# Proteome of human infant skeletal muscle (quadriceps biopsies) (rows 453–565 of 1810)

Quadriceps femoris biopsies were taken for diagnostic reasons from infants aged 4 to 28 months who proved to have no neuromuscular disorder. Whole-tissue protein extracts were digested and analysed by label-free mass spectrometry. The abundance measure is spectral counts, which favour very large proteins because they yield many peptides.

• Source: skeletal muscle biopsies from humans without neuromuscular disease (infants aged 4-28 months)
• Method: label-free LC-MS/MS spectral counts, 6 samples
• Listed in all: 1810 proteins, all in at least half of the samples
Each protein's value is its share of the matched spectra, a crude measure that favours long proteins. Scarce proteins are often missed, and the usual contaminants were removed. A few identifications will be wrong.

{"Rank": 453, "Gene": "COL14A1", "Protein name": "Collagen alpha-1(XIV) chain", "Amount (ppm)": 330, "Seen in": "4/6"}
{"Rank": 454, "Gene": "RPSA", "Protein name": "Small ribosomal subunit protein uS2", "Amount (ppm)": 330, "Seen in": "6/6"}
{"Rank": 455, "Gene": "LAP3", "Protein name": "Cytosol aminopeptidase", "Amount (ppm)": 330, "Seen in": "6/6"}
{"Rank": 456, "Gene": "NDUFA4", "Protein name": "Cytochrome c oxidase subunit NDUFA4", "Amount (ppm)": 330, "Seen in": "6/6"}
{"Rank": 457, "Gene": "EPHX1", "Protein name": "Epoxide hydrolase 1", "Amount (ppm)": 330, "Seen in": "6/6"}
{"Rank": 458, "Gene": "POSTN", "Protein name": "Periostin", "Amount (ppm)": 330, "Seen in": "3/6"}
{"Rank": 459, "Gene": "FTH1", "Protein name": "Ferritin heavy chain", "Amount (ppm)": 330, "Seen in": "6/6"}
{"Rank": 460, "Gene": "MGST3", "Protein name": "Glutathione S-transferase 3, mitochondrial", "Amount (ppm)": 330, "Seen in": "6/6"}
{"Rank": 461, "Gene": "IARS2", "Protein name": "Isoleucine--tRNA ligase, mitochondrial", "Amount (ppm)": 330, "Seen in": "5/6"}
{"Rank": 462, "Gene": "RPL4", "Protein name": "Large ribosomal subunit protein uL4", "Amount (ppm)": 330, "Seen in": "6/6"}
{"Rank": 463, "Gene": "SH3BGR", "Protein name": "SH3 domain-binding glutamic acid-rich protein", "Amount (ppm)": 330, "Seen in": "6/6"}
{"Rank": 464, "Gene": "NAP1L4", "Protein name": "Nucleosome assembly protein 1-like 4", "Amount (ppm)": 320, "Seen in": "6/6"}
{"Rank": 465, "Gene": "NIBAN1", "Protein name": "Protein Niban 1", "Amount (ppm)": 320, "Seen in": "3/6"}
{"Rank": 466, "Gene": "IPO7", "Protein name": "Importin-7", "Amount (ppm)": 320, "Seen in": "6/6"}
{"Rank": 467, "Gene": "KPNA3", "Protein name": "Importin subunit alpha-4", "Amount (ppm)": 320, "Seen in": "6/6"}
{"Rank": 468, "Gene": "UBE2L3", "Protein name": "Ubiquitin-conjugating enzyme E2 L3", "Amount (ppm)": 320, "Seen in": "6/6"}
{"Rank": 469, "Gene": "MTCH2", "Protein name": "Mitochondrial carrier homolog 2", "Amount (ppm)": 320, "Seen in": "6/6"}
{"Rank": 470, "Gene": "CAVIN4", "Protein name": "Caveolae-associated protein 4", "Amount (ppm)": 320, "Seen in": "6/6"}
{"Rank": 471, "Gene": "DUSP3", "Protein name": "Dual specificity protein phosphatase 3", "Amount (ppm)": 320, "Seen in": "6/6"}
{"Rank": 472, "Gene": "RNH1", "Protein name": "Ribonuclease inhibitor", "Amount (ppm)": 320, "Seen in": "6/6"}
{"Rank": 473, "Gene": "CACNA1S", "Protein name": "Voltage-dependent L-type calcium channel subunit alpha-1S", "Amount (ppm)": 320, "Seen in": "6/6"}
{"Rank": 474, "Gene": "PRKDC", "Protein name": "DNA-dependent protein kinase catalytic subunit", "Amount (ppm)": 320, "Seen in": "6/6"}
{"Rank": 475, "Gene": "PSMD1", "Protein name": "26S proteasome non-ATPase regulatory subunit 1", "Amount (ppm)": 320, "Seen in": "6/6"}
{"Rank": 476, "Gene": "CORO6", "Protein name": "Coronin-6", "Amount (ppm)": 320, "Seen in": "6/6"}
{"Rank": 477, "Gene": "ETFDH", "Protein name": "Electron transfer flavoprotein-ubiquinone oxidoreductase, mitochondrial", "Amount (ppm)": 320, "Seen in": "6/6"}
{"Rank": 478, "Gene": "XPO1", "Protein name": "Exportin-1", "Amount (ppm)": 310, "Seen in": "6/6"}
{"Rank": 479, "Gene": "EPRS1", "Protein name": "Bifunctional glutamate/proline--tRNA ligase", "Amount (ppm)": 310, "Seen in": "5/6"}
{"Rank": 480, "Gene": "CAPZB", "Protein name": "F-actin-capping protein subunit beta", "Amount (ppm)": 310, "Seen in": "6/6"}
{"Rank": 481, "Gene": "IGHM", "Protein name": "Immunoglobulin heavy constant mu", "Amount (ppm)": 310, "Seen in": "5/6"}
{"Rank": 482, "Gene": "ATP5MG", "Protein name": "ATP synthase F(0) complex subunit g, mitochondrial", "Amount (ppm)": 310, "Seen in": "6/6"}
{"Rank": 483, "Gene": "DAG1", "Protein name": "Dystroglycan 1", "Amount (ppm)": 310, "Seen in": "6/6"}
{"Rank": 484, "Gene": "ATP6V1A", "Protein name": "V-type proton ATPase catalytic subunit A", "Amount (ppm)": 310, "Seen in": "6/6"}
{"Rank": 485, "Gene": "TGM2", "Protein name": "Protein-glutamine gamma-glutamyltransferase 2", "Amount (ppm)": 310, "Seen in": "6/6"}
{"Rank": 486, "Gene": "TUBA4A", "Protein name": "Tubulin alpha-4A chain", "Amount (ppm)": 310, "Seen in": "6/6"}
{"Rank": 487, "Gene": "PDIA3", "Protein name": "Protein disulfide-isomerase A3", "Amount (ppm)": 310, "Seen in": "5/6"}
{"Rank": 488, "Gene": "FABP4", "Protein name": "Fatty acid-binding protein, adipocyte", "Amount (ppm)": 310, "Seen in": "6/6"}
{"Rank": 489, "Gene": "AHCY", "Protein name": "Adenosylhomocysteinase", "Amount (ppm)": 310, "Seen in": "6/6"}
{"Rank": 490, "Gene": "RDX", "Protein name": "Radixin", "Amount (ppm)": 310, "Seen in": "6/6"}
{"Rank": 491, "Gene": "PLCD4", "Protein name": "1-phosphatidylinositol 4,5-bisphosphate phosphodiesterase delta-4", "Amount (ppm)": 300, "Seen in": "6/6"}
{"Rank": 492, "Gene": "OLA1", "Protein name": "Obg-like ATPase 1", "Amount (ppm)": 300, "Seen in": "6/6"}
{"Rank": 493, "Gene": "CCT8", "Protein name": "T-complex protein 1 subunit theta", "Amount (ppm)": 300, "Seen in": "6/6"}
{"Rank": 494, "Gene": "DTNA", "Protein name": "Dystrobrevin alpha", "Amount (ppm)": 300, "Seen in": "6/6"}
{"Rank": 495, "Gene": "MYH8", "Protein name": "Myosin-8", "Amount (ppm)": 300, "Seen in": "5/6"}
{"Rank": 496, "Gene": "MPC2", "Protein name": "Mitochondrial pyruvate carrier 2", "Amount (ppm)": 300, "Seen in": "6/6"}
{"Rank": 497, "Gene": "SUCLG1", "Protein name": "Succinate--CoA ligase [ADP/GDP-forming] subunit alpha, mitochondrial", "Amount (ppm)": 300, "Seen in": "6/6"}
{"Rank": 498, "Gene": "SERPINA3", "Protein name": "Alpha-1-antichymotrypsin", "Amount (ppm)": 300, "Seen in": "5/6"}
{"Rank": 499, "Gene": "FHL3", "Protein name": "Four and a half LIM domains protein 3", "Amount (ppm)": 300, "Seen in": "6/6"}
{"Rank": 500, "Gene": "RPS9", "Protein name": "Small ribosomal subunit protein uS4", "Amount (ppm)": 300, "Seen in": "6/6"}
{"Rank": 501, "Gene": "PSMA6", "Protein name": "Proteasome subunit alpha type-6", "Amount (ppm)": 300, "Seen in": "6/6"}
{"Rank": 502, "Gene": "CCT7", "Protein name": "T-complex protein 1 subunit eta", "Amount (ppm)": 300, "Seen in": "6/6"}
{"Rank": 503, "Gene": "RPL15", "Protein name": "Large ribosomal subunit protein eL15", "Amount (ppm)": 290, "Seen in": "6/6"}
{"Rank": 504, "Gene": "PHKG1", "Protein name": "Phosphorylase b kinase gamma catalytic chain, skeletal muscle/heart isoform", "Amount (ppm)": 290, "Seen in": "6/6"}
{"Rank": 505, "Gene": "EIF4G1", "Protein name": "Eukaryotic translation initiation factor 4 gamma 1", "Amount (ppm)": 290, "Seen in": "6/6"}
{"Rank": 506, "Gene": "IDH1", "Protein name": "Isocitrate dehydrogenase [NADP] cytoplasmic", "Amount (ppm)": 290, "Seen in": "6/6"}
{"Rank": 507, "Gene": "MLIP", "Protein name": "Muscular LMNA-interacting protein", "Amount (ppm)": 290, "Seen in": "6/6"}
{"Rank": 508, "Gene": "FIS1", "Protein name": "Mitochondrial fission 1 protein", "Amount (ppm)": 290, "Seen in": "6/6"}
{"Rank": 509, "Gene": "CAV1", "Protein name": "Caveolin-1", "Amount (ppm)": 290, "Seen in": "6/6"}
{"Rank": 510, "Gene": "EHD1", "Protein name": "EH domain-containing protein 1", "Amount (ppm)": 290, "Seen in": "6/6"}
{"Rank": 511, "Gene": "DHRS7", "Protein name": "Dehydrogenase/reductase SDR family member 7", "Amount (ppm)": 290, "Seen in": "6/6"}
{"Rank": 512, "Gene": "DDX3X", "Protein name": "ATP-dependent RNA helicase DDX3X", "Amount (ppm)": 290, "Seen in": "6/6"}
{"Rank": 513, "Gene": "PSME2", "Protein name": "Proteasome activator complex subunit 2", "Amount (ppm)": 290, "Seen in": "6/6"}
{"Rank": 514, "Gene": "SYPL2", "Protein name": "Synaptophysin-like protein 2", "Amount (ppm)": 290, "Seen in": "6/6"}
{"Rank": 515, "Gene": "TPT1", "Protein name": "Translationally-controlled tumor protein", "Amount (ppm)": 290, "Seen in": "6/6"}
{"Rank": 516, "Gene": "EEF1A1", "Protein name": "Elongation factor 1-alpha 1", "Amount (ppm)": 290, "Seen in": "6/6"}
{"Rank": 517, "Gene": "SYNCRIP", "Protein name": "Heterogeneous nuclear ribonucleoprotein Q", "Amount (ppm)": 280, "Seen in": "6/6"}
{"Rank": 518, "Gene": "TXLNB", "Protein name": "Beta-taxilin", "Amount (ppm)": 280, "Seen in": "6/6"}
{"Rank": 519, "Gene": "GPT", "Protein name": "Alanine aminotransferase 1", "Amount (ppm)": 280, "Seen in": "6/6"}
{"Rank": 520, "Gene": "PTGR2", "Protein name": "Prostaglandin reductase 2", "Amount (ppm)": 280, "Seen in": "6/6"}
{"Rank": 521, "Gene": "RPL7", "Protein name": "Large ribosomal subunit protein uL30", "Amount (ppm)": 280, "Seen in": "6/6"}
{"Rank": 522, "Gene": "COX6B1", "Protein name": "Cytochrome c oxidase subunit 6B1", "Amount (ppm)": 280, "Seen in": "6/6"}
{"Rank": 523, "Gene": "COX5B", "Protein name": "Cytochrome c oxidase subunit 5B, mitochondrial", "Amount (ppm)": 280, "Seen in": "6/6"}
{"Rank": 524, "Gene": "CACNB1", "Protein name": "Voltage-dependent L-type calcium channel subunit beta-1", "Amount (ppm)": 280, "Seen in": "6/6"}
{"Rank": 525, "Gene": "EEF1D", "Protein name": "Elongation factor 1-delta", "Amount (ppm)": 280, "Seen in": "6/6"}
{"Rank": 526, "Gene": "PPP2R2A", "Protein name": "Serine/threonine-protein phosphatase 2A 55 kDa regulatory subunit B alpha isoform", "Amount (ppm)": 280, "Seen in": "6/6"}
{"Rank": 527, "Gene": "COQ6", "Protein name": "Ubiquinone biosynthesis monooxygenase COQ6, mitochondrial", "Amount (ppm)": 280, "Seen in": "6/6"}
{"Rank": 528, "Gene": "RACK1", "Protein name": "Small ribosomal subunit protein RACK1", "Amount (ppm)": 280, "Seen in": "6/6"}
{"Rank": 529, "Gene": "VAPA", "Protein name": "Vesicle-associated membrane protein-associated protein A", "Amount (ppm)": 280, "Seen in": "6/6"}
{"Rank": 530, "Gene": "TRDN", "Protein name": "Triadin", "Amount (ppm)": 280, "Seen in": "6/6"}
{"Rank": 531, "Gene": "PTGES2", "Protein name": "Prostaglandin E synthase 2", "Amount (ppm)": 280, "Seen in": "6/6"}
{"Rank": 532, "Gene": "SPTA1", "Protein name": "Spectrin alpha chain, erythrocytic 1", "Amount (ppm)": 280, "Seen in": "5/6"}
{"Rank": 533, "Gene": "GANAB", "Protein name": "Neutral alpha-glucosidase AB", "Amount (ppm)": 270, "Seen in": "6/6"}
{"Rank": 534, "Gene": "PSMA7", "Protein name": "Proteasome subunit alpha type-7", "Amount (ppm)": 270, "Seen in": "6/6"}
{"Rank": 535, "Gene": "ERLIN2", "Protein name": "Erlin-2", "Amount (ppm)": 270, "Seen in": "6/6"}
{"Rank": 536, "Gene": "CD36", "Protein name": "Platelet glycoprotein 4", "Amount (ppm)": 270, "Seen in": "6/6"}
{"Rank": 537, "Gene": "HEBP2", "Protein name": "Heme-binding protein 2", "Amount (ppm)": 270, "Seen in": "6/6"}
{"Rank": 538, "Gene": "P0DOX8", "Protein name": "Immunoglobulin lambda-1 light chain", "Amount (ppm)": 270, "Seen in": "6/6"}
{"Rank": 539, "Gene": "ECI1", "Protein name": "Enoyl-CoA delta isomerase 1, mitochondrial", "Amount (ppm)": 270, "Seen in": "6/6"}
{"Rank": 540, "Gene": "NUTF2", "Protein name": "Nuclear transport factor 2", "Amount (ppm)": 270, "Seen in": "6/6"}
{"Rank": 541, "Gene": "SLC25A20", "Protein name": "Mitochondrial carnitine/acylcarnitine carrier protein", "Amount (ppm)": 270, "Seen in": "6/6"}
{"Rank": 542, "Gene": "IDI2", "Protein name": "Isopentenyl-diphosphate delta-isomerase 2", "Amount (ppm)": 270, "Seen in": "6/6"}
{"Rank": 543, "Gene": "TMEM43", "Protein name": "Transmembrane protein 43", "Amount (ppm)": 270, "Seen in": "6/6"}
{"Rank": 544, "Gene": "MACROD1", "Protein name": "ADP-ribose glycohydrolase MACROD1", "Amount (ppm)": 270, "Seen in": "6/6"}
{"Rank": 545, "Gene": "PA2G4", "Protein name": "Proliferation-associated protein 2G4", "Amount (ppm)": 270, "Seen in": "6/6"}
{"Rank": 546, "Gene": "APOO", "Protein name": "MICOS complex subunit MIC26", "Amount (ppm)": 260, "Seen in": "6/6"}
{"Rank": 547, "Gene": "ARF4", "Protein name": "ADP-ribosylation factor 4", "Amount (ppm)": 260, "Seen in": "6/6"}
{"Rank": 548, "Gene": "MAP3K20", "Protein name": "Mitogen-activated protein kinase kinase kinase 20", "Amount (ppm)": 260, "Seen in": "6/6"}
{"Rank": 549, "Gene": "GPD2", "Protein name": "Glycerol-3-phosphate dehydrogenase, mitochondrial", "Amount (ppm)": 260, "Seen in": "6/6"}
{"Rank": 550, "Gene": "NPM1", "Protein name": "Nucleophosmin", "Amount (ppm)": 260, "Seen in": "6/6"}
{"Rank": 551, "Gene": "AOC3", "Protein name": "Amine oxidase [copper-containing] 3", "Amount (ppm)": 260, "Seen in": "6/6"}
{"Rank": 552, "Gene": "PSMD7", "Protein name": "26S proteasome non-ATPase regulatory subunit 7", "Amount (ppm)": 260, "Seen in": "6/6"}
{"Rank": 553, "Gene": "EIF3A", "Protein name": "Eukaryotic translation initiation factor 3 subunit A", "Amount (ppm)": 260, "Seen in": "6/6"}
{"Rank": 554, "Gene": "FXR1", "Protein name": "RNA-binding protein FXR1", "Amount (ppm)": 260, "Seen in": "6/6"}
{"Rank": 555, "Gene": "PDCD6IP", "Protein name": "Programmed cell death 6-interacting protein", "Amount (ppm)": 260, "Seen in": "6/6"}
{"Rank": 556, "Gene": "RTCB", "Protein name": "RNA-splicing ligase RtcB homolog", "Amount (ppm)": 260, "Seen in": "6/6"}
{"Rank": 557, "Gene": "RHOA", "Protein name": "Transforming protein RhoA", "Amount (ppm)": 260, "Seen in": "6/6"}
{"Rank": 558, "Gene": "GSTK1", "Protein name": "Glutathione S-transferase kappa 1", "Amount (ppm)": 260, "Seen in": "6/6"}
{"Rank": 559, "Gene": "PSMA4", "Protein name": "Proteasome subunit alpha type-4", "Amount (ppm)": 260, "Seen in": "6/6"}
{"Rank": 560, "Gene": "PDIA6", "Protein name": "Protein disulfide-isomerase A6", "Amount (ppm)": 260, "Seen in": "6/6"}
{"Rank": 561, "Gene": "ACYP2", "Protein name": "Acylphosphatase-2", "Amount (ppm)": 260, "Seen in": "6/6"}
{"Rank": 562, "Gene": "CRYZ", "Protein name": "Quinone oxidoreductase", "Amount (ppm)": 260, "Seen in": "6/6"}
{"Rank": 563, "Gene": "CAB39", "Protein name": "Calcium-binding protein 39", "Amount (ppm)": 260, "Seen in": "6/6"}
{"Rank": 564, "Gene": "PSMC6", "Protein name": "26S proteasome regulatory subunit 10B", "Amount (ppm)": 250, "Seen in": "6/6"}
{"Rank": 565, "Gene": "NDUFB10", "Protein name": "NADH dehydrogenase [ubiquinone] 1 beta subcomplex subunit 10", "Amount (ppm)": 250, "Seen in": "6/6"}